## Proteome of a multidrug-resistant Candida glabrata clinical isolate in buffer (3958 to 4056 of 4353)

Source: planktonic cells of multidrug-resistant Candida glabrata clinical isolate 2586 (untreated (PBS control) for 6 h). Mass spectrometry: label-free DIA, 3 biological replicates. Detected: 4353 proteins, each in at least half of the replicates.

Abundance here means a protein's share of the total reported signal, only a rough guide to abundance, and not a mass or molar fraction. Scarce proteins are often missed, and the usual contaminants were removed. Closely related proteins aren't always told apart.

{"gene": "CAGL0H05269g", "accession": "Q6FRW9", "description": "Geranylgeranyl pyrophosphate synthase", "abundance (ppm)": 1.2, "found in": "3/3"}
{"gene": "CAGL0H09394g", "accession": "Q6FRD7", "description": "Uncharacterized protein", "abundance (ppm)": 1.2, "found in": "3/3"}
{"gene": "CAGL0E01111g", "accession": "Q6FVK8", "description": "Nuclear mRNA export factor", "abundance (ppm)": 1.2, "found in": "3/3"}
{"gene": "CAGL0I07887g", "accession": "Q6FQA2", "description": "Uncharacterized protein", "abundance (ppm)": 1.2, "found in": "3/3"}
{"gene": "CAGL0M06787g", "accession": "Q6FJF2", "description": "Mannosyltransferase KTR5", "abundance (ppm)": 1.2, "found in": "3/3"}
{"gene": "CAGL0L01749g", "accession": "Q6FLP8", "description": "DNA primase large subunit", "abundance (ppm)": 1.2, "found in": "3/3"}
{"gene": "CAGL0F06325g", "accession": "Q6FU52", "description": "STB6-like N-terminal domain-containing protein", "abundance (ppm)": 1.2, "found in": "3/3"}
{"gene": "CAGL0M10109g", "accession": "Q6FJ08", "description": "Ubiquitin-binding protein CUE2", "abundance (ppm)": 1.2, "found in": "3/3"}
{"gene": "CAGL0M10483g", "accession": "Q6FIZ2", "description": "DUF155 domain-containing protein", "abundance (ppm)": 1.2, "found in": "3/3"}
{"gene": "CAGL0B01969g", "accession": "Q6FXC7", "description": "AB hydrolase-1 domain-containing protein", "abundance (ppm)": 1.2, "found in": "3/3"}
{"gene": "CAGL0H01067g", "accession": "Q6FSE8", "description": "MAGE domain-containing protein", "abundance (ppm)": 1.2, "found in": "3/3"}
{"gene": "CAGL0F06985g", "accession": "Q6FU22", "description": "YAP1-binding protein 2", "abundance (ppm)": 1.2, "found in": "3/3"}
{"gene": "CAGL0K11132g", "accession": "Q6FM44", "description": "Uncharacterized protein", "abundance (ppm)": 1.2, "found in": "3/3"}
{"gene": "CAGL0D04202g", "accession": "Q6FVZ5", "description": "Protein ICE2", "abundance (ppm)": 1.2, "found in": "3/3"}
{"gene": "CAGL0F04499g", "accession": "Q6FUC7", "description": "Uridine permease", "abundance (ppm)": 1.2, "found in": "2/3"}
{"gene": "CAGL0F06787g", "accession": "Q6FU31", "description": "Anaphase-promoting complex subunit MND2", "abundance (ppm)": 1.2, "found in": "3/3"}
{"gene": "CAGL0F01221g", "accession": "Q6FUR7", "description": "Mitochondrial import protein 1", "abundance (ppm)": 1.2, "found in": "2/3"}
{"gene": "CAGL0M09933g", "accession": "Q6FJ16", "description": "Seipin", "abundance (ppm)": 1.2, "found in": "3/3"}
{"gene": "CLF1", "accession": "Q6FW76", "description": "Pre-mRNA-splicing factor CLF1", "abundance (ppm)": 1.2, "found in": "3/3"}
{"gene": "PSF2", "accession": "Q6FS76", "description": "DNA replication complex GINS protein PSF2", "abundance (ppm)": 1.1, "found in": "2/3"}
{"gene": "CAGL0G04015g", "accession": "Q6FTA7", "description": "Uncharacterized protein", "abundance (ppm)": 1.1, "found in": "3/3"}
{"gene": "CAGL0K07007g", "accession": "Q6FML6", "description": "RNA-binding protein RMD9-like, mitochondrial", "abundance (ppm)": 1.1, "found in": "3/3"}
{"gene": "TEM1", "accession": "Q6FKI7", "description": "Protein TEM1", "abundance (ppm)": 1.1, "found in": "2/3"}
{"gene": "CAGL0I03784g", "accession": "Q6FQT1", "description": "Cardiolipin synthase (CMP-forming)", "abundance (ppm)": 1.1, "found in": "3/3"}
{"gene": "JJJ2", "accession": "Q6FQH3", "description": "J protein JJJ2", "abundance (ppm)": 1.1, "found in": "3/3"}
{"gene": "PCI8", "accession": "Q6FIP7", "description": "COP9 signalosome complex subunit 11", "abundance (ppm)": 1.1, "found in": "3/3"}
{"gene": "CAGL0K08338g", "accession": "Q6FMG0", "description": "Uncharacterized protein", "abundance (ppm)": 1.1, "found in": "3/3"}
{"gene": "CAGL0M07590g", "accession": "Q6FJB6", "description": "Copper-fist domain-containing protein", "abundance (ppm)": 1.1, "found in": "3/3"}
{"gene": "MET8", "accession": "Q6FMN1", "description": "precorrin-2 dehydrogenase", "abundance (ppm)": 1.1, "found in": "3/3"}
{"gene": "CAGL0M10235g", "accession": "B4UN61", "description": "t-SNARE coiled-coil homology domain-containing protein", "abundance (ppm)": 1.1, "found in": "2/3"}
{"gene": "CAGL0G01188g", "accession": "Q6FTN1", "description": "Protein ORM1", "abundance (ppm)": 1.1, "found in": "3/3"}
{"gene": "DCN1", "accession": "Q6FJR2", "description": "Defective in cullin neddylation protein 1", "abundance (ppm)": 1.1, "found in": "3/3"}
{"gene": "CAGL0H06765g", "accession": "Q6FRQ4", "description": "BNI1-related protein 1", "abundance (ppm)": 1.1, "found in": "3/3"}
{"gene": "CAGL0A02860g", "accession": "Q6FY52", "description": "Decapping nuclease", "abundance (ppm)": 1.1, "found in": "3/3"}
{"gene": "CAGL0L07040g", "accession": "Q6FL11", "description": "Protein LUC7", "abundance (ppm)": 1.1, "found in": "3/3"}
{"gene": "CAGL0D05676g", "accession": "Q6FVT8", "description": "PH domain-containing protein", "abundance (ppm)": 1.1, "found in": "3/3"}
{"gene": "VPS34", "accession": "Q6FSR7", "description": "Phosphatidylinositol 3-kinase VPS34", "abundance (ppm)": 1.1, "found in": "3/3"}
{"gene": "CAGL0F06259g", "accession": "Q6FU53", "description": "MADS-box domain-containing protein", "abundance (ppm)": 1.1, "found in": "3/3"}
{"gene": "CAGL0M02321g", "accession": "Q6FJZ7", "description": "Protein ecdysoneless-like protein", "abundance (ppm)": 1.1, "found in": "3/3"}
{"gene": "CAGL0I10428g", "accession": "Q6FQ01", "description": "Protein CAF130", "abundance (ppm)": 1.1, "found in": "3/3"}
{"gene": "CAGL0F05445g", "accession": "Q6FU87", "description": "Regulator of V-ATPase in vacuolar membrane protein 2", "abundance (ppm)": 1.1, "found in": "3/3"}
{"gene": "CAGL0M06809g", "accession": "Q6FJF1", "description": "tRNA wybutosine-synthesizing protein 2", "abundance (ppm)": 1.1, "found in": "3/3"}
{"gene": "CAGL0H04719g", "accession": "Q6FRZ4", "description": "DNA repair protein RAD33", "abundance (ppm)": 1, "found in": "2/3"}
{"gene": "CAGL0K00385g", "accession": "Q6FNF3", "description": "Uncharacterized protein", "abundance (ppm)": 1, "found in": "3/3"}
{"gene": "CAGL0E04950g", "accession": "Q6FV41", "description": "DUF676 domain-containing protein", "abundance (ppm)": 1, "found in": "3/3"}
{"gene": "CAGL0C05445g", "accession": "Q6FWI3", "description": "Protein BRE4", "abundance (ppm)": 1, "found in": "3/3"}
{"gene": "CAGL0H08954g", "accession": "Q6FRF6", "description": "rRNA methyltransferase 2, mitochondrial", "abundance (ppm)": 1, "found in": "3/3"}
{"gene": "NPR3", "accession": "Q6FVA1", "description": "Nitrogen permease regulator 3", "abundance (ppm)": 1, "found in": "3/3"}
{"gene": "CAGL0J04708g", "accession": "Q6FPD3", "description": "G-patch domain-containing protein", "abundance (ppm)": 1, "found in": "3/3"}
{"gene": "CAGL0G03861g", "accession": "Q6FTB4", "description": "Phosphatidate cytidylyltransferase, mitochondrial", "abundance (ppm)": 1, "found in": "3/3"}
{"gene": "CAGL0M07491g", "accession": "Q6FJC0", "description": "JAB1/MPN/MOV34 metalloenzyme domain-containing protein", "abundance (ppm)": 1, "found in": "2/3"}
{"gene": "CAGL0G02123g", "accession": "Q6FTJ0", "description": "Uncharacterized protein", "abundance (ppm)": 1, "found in": "3/3"}
{"gene": "CAGL0G01320g", "accession": "Q6FTM5", "description": "protein-tyrosine-phosphatase", "abundance (ppm)": 1, "found in": "3/3"}
{"gene": "CAGL0K07073g", "accession": "Q6FML3", "description": "Vacuolar cation-chloride cotransporter 1", "abundance (ppm)": 1, "found in": "3/3"}
{"gene": "CAGL0J03674g", "accession": "Q6FPI0", "description": "Diacylglycerol O-acyltransferase", "abundance (ppm)": 1, "found in": "3/3"}
{"gene": "CAGL0B03377g", "accession": "Q6FXJ7", "description": "Uncharacterized protein", "abundance (ppm)": 1, "found in": "3/3"}
{"gene": "CAGL0D00726g", "accession": "Q6FWE9", "description": "Uncharacterized protein", "abundance (ppm)": 1, "found in": "3/3"}
{"gene": "CAGL0L03333g", "accession": "Q6FLH7", "description": "L-type lectin-like domain-containing protein", "abundance (ppm)": 1, "found in": "2/3"}
{"gene": "CAGL0K05269g", "accession": "Q6FMU0", "description": "NuA3 HAT complex component NTO1", "abundance (ppm)": 1, "found in": "3/3"}
{"gene": "CAGL0L04488g", "accession": "Q6FLC4", "description": "Transcriptional protein SWT1", "abundance (ppm)": 1, "found in": "3/3"}
{"gene": "CAGL0C02431g", "accession": "Q6FWW2", "description": "Factor interacting with REF2", "abundance (ppm)": 0.99, "found in": "3/3"}
{"gene": "CAGL0J10179g", "accession": "Q6FNP1", "description": "Mitochondrial import receptor subunit TOM7", "abundance (ppm)": 0.99, "found in": "2/3"}
{"gene": "BMT2", "accession": "Q6FXH4", "description": "Uncharacterized protein", "abundance (ppm)": 0.99, "found in": "3/3"}
{"gene": "CAGL0L00737g", "accession": "Q6FLT8", "description": "Protein SYG1", "abundance (ppm)": 0.99, "found in": "3/3"}
{"gene": "ISA1", "accession": "Q6FV99", "description": "Iron-sulfur assembly protein 1", "abundance (ppm)": 0.98, "found in": "3/3"}
{"gene": "CAGL0B00638g", "accession": "Q6FX56", "description": "Cytidyltransferase-like domain-containing protein", "abundance (ppm)": 0.98, "found in": "3/3"}
{"gene": "CAGL0I00858g", "accession": "Q6FR53", "description": "GTP-binding protein CIN4", "abundance (ppm)": 0.98, "found in": "3/3"}
{"gene": "CAGL0K02959g", "accession": "Q6FN41", "description": "FCP1 homology domain-containing protein", "abundance (ppm)": 0.98, "found in": "2/3"}
{"gene": "CAGL0K01265g", "accession": "Q6FNB5", "description": "Pre-mRNA-splicing factor 38", "abundance (ppm)": 0.95, "found in": "3/3"}
{"gene": "CAGL0G06292g", "accession": "Q6FT09", "description": "Single-strand annealing weakened protein 1", "abundance (ppm)": 0.95, "found in": "3/3"}
{"gene": "CAGL0I08591g", "accession": "Q6FQ72", "description": "Uncharacterized protein", "abundance (ppm)": 0.95, "found in": "3/3"}
{"gene": "CAGL0B00792g", "accession": "Q6FX91", "description": "HTH La-type RNA-binding domain-containing protein", "abundance (ppm)": 0.95, "found in": "3/3"}
{"gene": "CAGL0L05610g", "accession": "Q6FL75", "description": "N-acetyltransferase domain-containing protein", "abundance (ppm)": 0.94, "found in": "3/3"}
{"gene": "PEX24", "accession": "Q6FR12", "description": "TECPR1-like DysF domain-containing protein", "abundance (ppm)": 0.94, "found in": "3/3"}
{"gene": "MEC1", "accession": "Q6FX42", "description": "Serine/threonine-protein kinase MEC1", "abundance (ppm)": 0.94, "found in": "2/3"}
{"gene": "CAGL0A00605g", "accession": "Q6FXY3", "description": "CDC20/Fizzy WD40 domain-containing protein", "abundance (ppm)": 0.94, "found in": "3/3"}
{"gene": "CAGL0J08866g", "accession": "Q6FNV0", "description": "Autophagy-related protein 38", "abundance (ppm)": 0.93, "found in": "3/3"}
{"gene": "RRI2", "accession": "Q6FVG5", "description": "COP9 signalosome complex subunit 10", "abundance (ppm)": 0.93, "found in": "3/3"}
{"gene": "CAGL0B02453g", "accession": "Q6FXF0", "description": "GTP-binding protein", "abundance (ppm)": 0.92, "found in": "3/3"}
{"gene": "CAGL0G07062g", "accession": "Q6FSX6", "description": "YMC020W-like alpha/beta hydrolase domain-containing protein", "abundance (ppm)": 0.92, "found in": "3/3"}
{"gene": "WAR1", "accession": "Q6FS09", "description": "Zn(2)-C6 fungal-type domain-containing protein", "abundance (ppm)": 0.92, "found in": "3/3"}
{"gene": "TEL1", "accession": "Q6FRZ9", "description": "Serine/threonine-protein kinase TEL1", "abundance (ppm)": 0.92, "found in": "2/3"}
{"gene": "CAGL0L00407g", "accession": "Q6FLV3", "description": "DNA 3'-5' helicase", "abundance (ppm)": 0.91, "found in": "3/3"}
{"gene": "LCL3", "accession": "Q6FS62", "description": "Probable endonuclease LCL3", "abundance (ppm)": 0.91, "found in": "2/3"}
{"gene": "CAGL0K03333g", "accession": "Q6FN25", "description": "MYND-type domain-containing protein", "abundance (ppm)": 0.9, "found in": "3/3"}
{"gene": "CHO2", "accession": "Q6FVB6", "description": "Phosphatidylethanolamine N-methyltransferase", "abundance (ppm)": 0.9, "found in": "3/3"}
{"gene": "CAGL0J07150g", "accession": "Q6FP27", "description": "Zn(2)-C6 fungal-type domain-containing protein", "abundance (ppm)": 0.89, "found in": "3/3"}
{"gene": "CAGL0D03410g", "accession": "Q6FW30", "description": "Uncharacterized protein", "abundance (ppm)": 0.89, "found in": "3/3"}
{"gene": "CAGL0M09537g", "accession": "Q6FJ35", "description": "Thioesterase domain-containing protein", "abundance (ppm)": 0.88, "found in": "3/3"}
{"gene": "CAGL0A00781g", "accession": "Q6FXX8", "description": "Vacuolar protein sorting-associated protein 8 central domain-containing protein", "abundance (ppm)": 0.88, "found in": "3/3"}
{"gene": "CAGL0C01551g", "accession": "Q6FX02", "description": "Homeobox domain-containing protein", "abundance (ppm)": 0.88, "found in": "3/3"}
{"gene": "CAGL0I08063g", "accession": "Q6FQ94", "description": "PCI domain-containing protein", "abundance (ppm)": 0.88, "found in": "3/3"}
{"gene": "CAGL0G01122g", "accession": "Q6FTN4", "description": "Uncharacterized protein", "abundance (ppm)": 0.88, "found in": "3/3"}
{"gene": "FYV6", "accession": "Q6FMA5", "description": "Protein FYV6", "abundance (ppm)": 0.88, "found in": "3/3"}
{"gene": "CAGL0K04873g", "accession": "Q6FMV6", "description": "Morphogenetic regulator of filamentous growth protein 1", "abundance (ppm)": 0.88, "found in": "3/3"}
{"gene": "CAGL0I10147g", "accession": "B4UN20", "description": "PA14 domain-containing protein", "abundance (ppm)": 0.87, "found in": "3/3"}
{"gene": "UBP8", "accession": "Q6FIW7", "description": "Ubiquitin carboxyl-terminal hydrolase", "abundance (ppm)": 0.87, "found in": "3/3"}
{"gene": "COQ2", "accession": "Q6FWQ8", "description": "4-hydroxybenzoate polyprenyltransferase, mitochondrial", "abundance (ppm)": 0.86, "found in": "3/3"}
{"gene": "DLT1", "accession": "Q6FN06", "description": "Defect at low temperature protein 1", "abundance (ppm)": 0.86, "found in": "3/3"}